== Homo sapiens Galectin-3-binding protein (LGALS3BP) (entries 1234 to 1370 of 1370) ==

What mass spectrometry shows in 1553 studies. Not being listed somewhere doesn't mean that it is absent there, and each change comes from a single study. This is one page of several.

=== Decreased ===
- TGF-β1 (96 h) vs untreated, in culture medium of human kidney PDGFRβ+ mesenchymal cells: 2× (n=3)
- hepatocellular carcinoma vs intrahepatic cholangiocarcinoma on normal liver, in fresh-frozen tumour tissue from patients with liver or bile duct cancers: 4.9× (n=6)
- LNCaP prostate cancer cells vs benign RWPE-1 cells, both in MEM, in human LNCaP prostate cancer cells vs human RWPE-1 benign prostate epithelial cells: 4.9× (n=3)
- squamous cell carcinoma vs adenocarcinoma, in early-stage non-small cell lung cancer tumours: 1.4× (n=32)
- large cell carcinoma vs adenocarcinoma, in early-stage non-small cell lung cancer tumours: 1.5× (n=22)
- large cell neuroendocrine carcinoma vs adenocarcinoma, in early-stage non-small cell lung cancer tumours: 1.6× (n=10)
- TGF-β1 (10 days) vs untreated, in human MCF10A cells: 1.3× (n=2)
- long-term estrogen-deprived (LTED) vs parental, both serum-starved and unstimulated, in human MCF7 breast cancer cells: 7.3× (n=3)
- tamoxifen-resistant (TAMR) vs parental, both serum-starved and unstimulated, in human MCF7 breast cancer cells: 1.7× (n=3)
- long-term estrogen-deprived (LTED) cells in their own estrogen-free medium vs parental cells in normal medium, in human MCF7 breast cancer cells: 11× (n=3)
- tamoxifen-resistant (TAMR) cells with 4-hydroxytamoxifen vs parental cells in normal medium, in human MCF7 breast cancer cells: 1.7× (n=3)
- long-term estrogen deprivation vs parental regular medium, in human MCF7 breast cancer cells: 10× (n=3)
- Melbourne Medium vs conventional DMEM, both in 2D culture, in human MDA-MB-231 breast cancer cells: 1.8× (n=4)
- BMH-21 (18 h) vs untreated, in human MDA-MB-231 breast cancer cells: 1.6× (n=5)
- MMP15 siRNA vs control siRNA, in conditioned medium of human MIA PaCa-2 cells: 1.5× (n=3)
- M2c (M-CSF, then IL-10) vs M1 (GM-CSF, then LPS and IFN-γ), in primary human monocyte-derived macrophages differentiated in vitro from blood CD14+ monocytes: quantified only in M1 (n=4)
- HPV8-E7 wild type vs empty vector, in culture supernatant of human N/TERT keratinocytes grown on fibronectin: 3× (n=6)
- compound T (48 h) vs DMSO, in human PC3 cells: 1.5× (n=3)
- fragile X syndrome vs control, in neurons differentiated from human pluripotent stem cells: 1.5× (n=4)
- prostate cancer (all five grades pooled) vs benign prostatic hyperplasia, in prostate tissue from men after radical prostatectomy: 2× (n=5)
- STAU1 knockdown vs control, in human RD embryonal rhabdomyosarcoma cells: 3.2× (n=3)
- 12 h after enzymatic dissociation vs undissociated monolayer, in human induced pluripotent stem cell-derived retinal pigment epithelium monolayers: 1.8× (n=3)
- 48 h after enzymatic dissociation vs undissociated monolayer, in human induced pluripotent stem cell-derived retinal pigment epithelium monolayers: 2.3× (n=3)
- HFrEF without right ventricular dysfunction vs non-failing donor hearts, in right ventricular myocardium of human hearts: 1.6× (n=10)
- HFrEF with right ventricular dysfunction vs non-failing donor hearts, in right ventricular myocardium of human hearts: 2× (n=10)
- enlarged cells vs contact-inhibited cells, both in palbociclib for 6 days, in human RPE1 cells arrested in G1 with palbociclib: 1.5× (n=3)
- heterozygous USP7 knockout vs wild type, differentiated, in human SH-SY5Y neuroblastoma cells: 1.7× (n=3)
- West Nile virus infection vs mock, in human SK-N-SH neuroblastoma cells: 1.6× (n=3)
- 4 days vs 0 min of differentiation, in human pluripotent stem cells differentiating into cerebral organoids: 1.4× (n=4)
- 8 days vs 0 min of differentiation, in human pluripotent stem cells differentiating into cerebral organoids: 1.7× (n=4)
- postoperative leakage vs no leakage, day 1 after surgery, in postoperative abdominal drain fluid from patients after pancreatic surgery: 1.6× (n=14)
- chronic vs acute stimulation at day 6, in in vitro stimulated primary human T cells: 3.7× (n=3)
- chronic vs acute stimulation at day 8, in in vitro stimulated primary human T cells: 2.9× (n=3)
- TNF plus cycloheximide (4 h) vs before treatment, in culture supernatant of human THP-1 cells: 2.2× (n=4)
- TNF plus cycloheximide (24 h) vs before treatment, in culture supernatant of human THP-1 cells: 9.4× (n=4)
- fucoidan (50 µg/ml) vs no fucoidan, both M1-like polarized, in PMA-differentiated human THP-1 macrophages: 1.9× (n=3)
- CKD stage 5 vs healthy controls, in urine of adult people: 3.4× (n=6)
- CKD stage 5 vs CKD stage 1, in urine of adult people: 2.6× (n=9)
- recipients 4 weeks after transplantation vs donors before transplantation, in urine of people in living kidney transplantation: 1.9× (n=23)
- recipients 1 year after transplantation vs donors before transplantation, in urine of people in living kidney transplantation: 1.9× (n=4)
- MS chronic inactive lesion vs control white matter, in laser-microdissected formalin-fixed post-mortem human brain tissue: 3.1× (n=3)

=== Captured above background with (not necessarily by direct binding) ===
- FLAG-SPSB1 pull-down vs empty vector pull-down, in anti-FLAG pull-downs from human 293FT cells: 18× (n=4)
- AHA-labeled newly synthesized protein enrichment vs methionine-only negative control, both untreated, in newly synthesized proteins enriched by click chemistry from culture medium of human A375 melanoma cells: 19× (n=4)
- HA-calnexin pull-down vs HA tag alone, mock-infected, in anti-HA pull-downs from human A549 cells constitutively expressing HA-tagged proteins: 4.5× (n=4)
- anti-SND1 pull-down vs IgG, uninfected cells, in co-immunoprecipitations from human A549-ACE2 cells: 2.4× (n=2)
- anti-SND1 pull-down vs IgG, SARS-CoV-2 infected cells, in co-immunoprecipitations from human A549-ACE2 cells: 4× (n=2)
- 3xFLAG-AMBRA1 pull-down vs 3xFLAG alone, in anti-FLAG pull-downs from human BT-12 atypical teratoid rhabdoid tumor cells: 4.8× (n=5)
- 3xFLAG-AMBRA1 pull-down vs 3xFLAG alone, both with pevonedistat, in anti-FLAG pull-downs from human BT-12 atypical teratoid rhabdoid tumor cells: 3.9× (n=5)
- GFP-ERCC1 R156W pull-down vs GFP alone, untreated, in anti-GFP pull-downs from human ERCC1-deficient cells expressing GFP constructs: 2.9× (n=4)
- GFP-ERCC1 R156W pull-down vs GFP alone, after UV, in anti-GFP pull-downs from human ERCC1-deficient cells expressing GFP constructs: 5.3× (n=4)
- NDUFA9 pull-down vs mitochondrial-targeted control, empty vector, DMSO, in streptavidin pull-downs of mitochondrial fractions from human cultured cells expressing TurboID (BF) fusions: 3.3× (n=3)
- EZH2 pull-down vs IgG control, in anti-EZH2 pull-downs from human DIPG007 diffuse midline glioma cells vs anti-IgG control pull-downs from human DIPG007 diffuse midline glioma cells: quantified only in EZH2 IP (n=3)
- x-alk-TA probe with UV vs without UV, in neutravidin pull-downs of clicked probe-labeled proteins from human epithelial cancer cells: 5.4× (n=4)
- ADAR1 p150 EAA mutant bait vs GFP control bait, no interferon, in tagged-bait pull-downs from human Flp-In T-REx 293 cells: 5.9× (n=3)
- ADAR1 p110 EAA mutant bait vs GFP control bait, interferon treated, in tagged-bait pull-downs from human Flp-In T-REx 293 cells: 3.1× (n=3)
- ADAR1 p150 EAA mutant bait vs GFP control bait, interferon treated, in tagged-bait pull-downs from human Flp-In T-REx 293 cells: 5.8× (n=3)
- HA lysosome IP vs FLAG control IP, both DMSO-treated, in lysosome immunoprecipitates (LysoIP, HA-tagged) from patient-derived glioblastoma stem-like cells vs FLAG-tag control immunoprecipitates from patient-derived glioblastoma stem-like cells: 14× (n=4)
- HA lysosome IP vs FLAG control IP, both mepazine-treated, in lysosome immunoprecipitates (LysoIP, HA-tagged) from patient-derived glioblastoma stem-like cells vs FLAG-tag control immunoprecipitates from patient-derived glioblastoma stem-like cells: 8.4× (n=4)
- IQGAP3 promoter region 1 DNA pull-down vs control pull-down, in biotinylated DNA pull-downs from nuclear extracts of human glioblastoma stem cells: quantified only in promoter region 1 (n=2)
- anti-HUWE1 pull-down vs IgG control, in HUWE1-WT cells, in immunoprecipitates from human HCT116 cells: 2× (n=3)
- HPG-labelled pull-down vs methionine control pull-down, untreated, in 1% FBS, in click-chemistry biotin pull-downs of newly synthesized secreted proteins from human HCT116 cells: quantified only in HPG 1% FBS (n=2)
- wild-type GCase pull-down vs empty vector control, in anti-FLAG pull-downs from human Flp-In T-REx HEK293 cells inducibly expressing V5-FLAG-tagged GCase or empty vector: 3.7× (n=2)
- E326K GCase pull-down vs empty vector control, in anti-FLAG pull-downs from human Flp-In T-REx HEK293 cells inducibly expressing V5-FLAG-tagged GCase or empty vector: 3.6× (n=2)
- L444P GCase pull-down vs empty vector control, in anti-FLAG pull-downs from human Flp-In T-REx HEK293 cells inducibly expressing V5-FLAG-tagged GCase or empty vector: 4× (n=2)
- GFP-NRBP1 pull-down vs wild-type cells (no GFP), untreated, in anti-GFP pull-downs from human HEK293 cells: 2.1× (n=5, technical repeats)
- TMEM192-3xHA vs TMEM192-2xFLAG IP, in parental cells, in lysosome immunoprecipitations from human 293T cells expressing tagged TMEM192: 53× (n=4)
- TMEM192-3xHA vs TMEM192-2xFLAG IP, in TECPR2 mutant cells, in lysosome immunoprecipitations from human 293T cells expressing tagged TMEM192: 53× (n=4)
- biotinylated glycoproteins vs non-biotinylated background, parental cells, in culture medium of human 293T cells: 320× (n=4)
- biotinylated glycoproteins vs non-biotinylated background, TECPR2 mutant cells, in culture medium of human 293T cells: 720× (n=4)
- GPER1-APEX2 proximity labelling vs APEX2-NES control, in streptavidin pull-downs of biotinylated proteins from human HEK293T cells transiently expressing APEX2 fusion proteins: 5.1× (n=3)
- GPER1-APEX2 with estradiol vs APEX2-NES control, in streptavidin pull-downs of biotinylated proteins from human HEK293T cells transiently expressing APEX2 fusion proteins: 3.9× (n=3)
- anti-Gal-3 immunoprecipitation vs no-antibody control, in human HepG2 cell lysate immunoprecipitated with protein G beads: quantified only in Anti-Gal-3 IP (n=4)
- EV RNA-tagged pull-down vs control, 3 h co-incubation, in RNA-binding protein pull-downs from human Jurkat T cells co-incubated with EVs from RBE cells: 3.4× (n=3)
- EV RNA-tagged pull-down vs control, 5 h co-incubation, in RNA-binding protein pull-downs from human Jurkat T cells co-incubated with EVs from RBE cells: 8.4× (n=3)
- 3D spheroids (tumor-initiating cell enriched) vs 2D culture, in human L3.6pl pancreatic cancer cells: 1.3× (n=2)
- 3D spheroids (tumor-initiating cell enriched) vs 2D culture, in human L3.6sl pancreatic cancer cells: 1.9× (n=2)
- NEK5-BioID pull-down vs empty-vector BioID, in streptavidin pull-downs of biotinylated proteins from human MCF-10A breast epithelial cells stably expressing BioID fusions: quantified only in NEK5-BioID (n=3)
- GFP-PRICKLE1 pull-down vs GFP alone, in anti-GFP pull-downs from human MDA-MB-231 breast cancer cells stably expressing GFP or GFP-PRICKLE1: 2.5× (n=2)
- BirA-KINDLIN3 vs wild type, both with biotin, in streptavidin pull-downs from human NB4 promyelocytic leukemia cells differentiated with ATRA for 7 days: quantified only in BirA-KINDLIN3 + biotin (n=3)
- Ac4GalNAz-labelled pull-down vs vehicle (DMSO) pull-down, in streptavidin pull-downs of newly synthesized extracellular matrix proteins from human NCI-H358 lung carcinoma cells grown in decellularized rat lung scaffolds: 18× (n=3)
- Ac4GalNAz-labelled pull-down vs vehicle (DMSO) pull-down, in streptavidin pull-downs of newly synthesized extracellular matrix proteins from human NCI-H358 lung carcinoma cell tumoroids: 24× (n=4)
- high-surface GFP-PODXL pull-down vs GFP alone, in GFP-Trap pull-downs from human PC3 prostate cancer cells sorted by surface PODXL: 2.9× (n=3)
- 3D spheres enriched for cancer stem cells vs adherent 2D culture, in primary high-grade serous ovarian cancer cells derived from patient ascites and cultured ex vivo: 4× (n=10)
- HILPDA-TurboID pull-down vs NES-TurboID pull-down, in streptavidin pull-downs from human RCC4 clear cell renal carcinoma cells expressing TurboID fusions: 2.2× (n=2)
- GFP-WDR34 wild type pull-down vs GFP alone, in GFP-trap pull-downs from human RPE1 WDR34-knockout cells stably expressing GFP-tagged proteins, after DSP cross-linking: 2.4× (n=3)
- HA-FLAG-CCNF pull-down vs HA-FLAG-TBC1D7 pull-down, in anti-HA pull-downs from human SH-SY5Y cells stably expressing HA-FLAG-tagged proteins: 8.1× (n=3)
- HA-NPHP4 wild-type pull-down vs HA-GFP alone, in anti-HA pull-downs from human SK-N-BE2 neuroblastoma cells expressing HA-tagged proteins: 6.1× (n=4)
- HA-NPHP4 S862N pull-down vs HA-GFP alone, in anti-HA pull-downs from human SK-N-BE2 neuroblastoma cells expressing HA-tagged proteins: 6× (n=4)
- surface-biotinylated capture vs control capture, normoxia, in streptavidin pull-downs from human U87MG glioma cells: 4.7× (n=3)

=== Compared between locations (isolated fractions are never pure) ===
- embryonal carcinoma cells vs foreskin fibroblasts, in Homo sapiens: 4.1× higher (n=3)
- late vs early endosomes, infected without amphotericin B, in Homo sapiens A549 cells: 4.9× higher (n=3)
- adipocyte-fraction EVs vs stromal vascular fraction EVs, in Homo sapiens extracellular vesicles: 1.9× higher (n=11)
- primary adipocytes vs stromal vascular fraction, in Homo sapiens: 3.4× lower (n=7)
- anion exchange late peak vs protein extract, in guanidine-HCl extracts of thoracic aortic aneurysm tissue from patients: 2.6× higher (n=4)
- anion exchange early peak vs protein extract, in guanidine-HCl extracts of thoracic aortic aneurysm tissue from patients: 3.7× higher (n=3)
- extracellular vesicles vs neat plasma, in Homo sapiens blood plasma: 12× higher (n=2, technical repeats)
- CAF secretome vs colorectal cancer cell secretome, in Homo sapiens culture medium: 2.4× lower (n=9)
- P1 subpopulation vs unfractionated bulk sEVs, in Homo sapiens cardiac progenitor cells extracellular vesicles: 33× lower (n=4)
- P3 subpopulation vs unfractionated bulk sEVs, in Homo sapiens cardiac progenitor cells extracellular vesicles: 6.8× higher (n=4)
- P1 vs P2 subpopulation, in small extracellular vesicles from human cardiac progenitor cell cultures, SEC-separated: 64× lower (n=4)
- P3 vs P2 subpopulation, in small extracellular vesicles from human cardiac progenitor cell cultures, SEC-separated: 2.5× higher (n=4)
- extracellular vesicles vs input CSF, in Homo sapiens cerebrospinal fluid: 51× higher (n=2, technical repeats)
- nucleus vs cytoplasm in mock-infected cells, in Homo sapiens cultured cells: 2× lower (n=4)
- supermeres vs extracellular vesicle pellet, 2D culture, in conditioned medium of human DiFi colorectal cancer cells: 9.5× lower (n=3)
- supermeres vs extracellular vesicle pellet, 3D culture, in conditioned medium of human DiFi colorectal cancer cells: 3.6× lower (n=3)
- heavy EVs vs small EVs, in conditioned medium of human DiFi colorectal cancer cells grown in a 3D hollow-fiber bioreactor: 55× higher (n=4)
- non-vesicular fraction vs small EVs, in conditioned medium of human DiFi colorectal cancer cells grown in a 3D hollow-fiber bioreactor: 6.3× higher (n=4)
- embryonic stem cells vs foreskin fibroblasts, in Homo sapiens: 6× higher (n=3)
- epithelium overlying fibroblastic foci vs IPF alveoli, in laser-capture microdissected formalin-fixed lung tissue from humans: 2.3× higher (n=11)
- fibroblastic focus vs adjacent alveoli, in Homo sapiens: 2.5× lower (n=6)
- foreskin fibroblasts vs H9 embryonic stem cells, in Homo sapiens: 1.6× lower (n=3)
- foreskin fibroblasts vs HS980 embryonic stem cells, in Homo sapiens: 1.9× lower (n=3)
- HBMEC/ciB vs hCMEC/D3 plasma membrane, in Homo sapiens plasma membrane: 7.3× lower (n=3)
- nuclear fraction vs cytoplasmic fraction, in Homo sapiens HEK293F cells: 3.8× lower (n=4)
- HepG2 cells vs PH5CH hepatocytes, in Homo sapiens: 1.8× higher (n=3)
- HLE cells vs PH5CH hepatocytes, in Homo sapiens: 1.9× higher (n=3)
- HT-29 cells vs iPSCs, in Homo sapiens: 11× higher (n=3)
- HUVECs vs iPSCs, in Homo sapiens: 16× lower (n=3)
- neurites vs somata, wild-type ZNF804A, in Homo sapiens iPSC-derived cortical neurons: 2.7× lower (n=5)
- CD44-negative GLAST-negative oligodendrocyte-like cells vs CD44-positive GLAST-positive astrocyte-like cells, in sorted cells of the IDH1-mutant astrocytoma-derived line LGG275 after growth factor withdrawal: 1.5× lower (n=3)
- liver sinusoidal endothelial cells vs hepatocytes, in Homo sapiens: 4.6× lower (n=3)
- MDA-MB-231 exosomes vs MCF7 exosomes, in Homo sapiens extracellular vesicles: 13× higher (n=4)
- MoVes vs small EVs, in extracellular vesicles from human MDA-MB-231 breast cancer cells: 57× lower (n=3)
- MDA-MB-453 exosomes vs MCF7 exosomes, in Homo sapiens extracellular vesicles: 12× lower (n=4)
- nucleus vs whole cell input, in human neural stem cells: 3× lower (n=4)
- nucleus vs cytosol, in human neural stem cells: 3× lower (n=4)
- islets vs exocrine tissue, non-pregnant, in Homo sapiens: 4.8× higher (n=6)
- large EVs vs small EVs, both from non-demented controls, in Homo sapiens prefrontal cortex: 6.5× lower (n=3, technical repeats)
- RS4;11 B-ALL cells vs EBV B lymphoblastoid cells, in Homo sapiens cell surface: quantified only in RS4;11 (n=3)
- tumor cell compartment vs stroma compartment, primary tumor, in Homo sapiens: 2.3× higher (n=12)
- small extracellular vesicles vs cell lysate, in human SW480 colorectal cancer cells: 2× higher (n=3)
- small membrane-bound remnants vs cell lysate, in human SW480 colorectal cancer cells: 2.7× lower (n=3)
- small extracellular vesicles vs cell lysate, in human SW620 colorectal cancer cells: 3.4× higher (n=3)
- large extracellular vesicles vs cell lysate, in human SW620 colorectal cancer cells: 2.7× lower (n=3)
- extracellular vesicles vs whole cell lysate, in Homo sapiens trophectoderm stem cells: 8.6× higher (n=6)
- whole adipose tissue vs stromal vascular fraction, in Homo sapiens: 1.9× lower (n=7)
- white matter vs cortex in control brain, in laser-microdissected formalin-fixed post-mortem human brain tissue: 4.5× higher (n=3)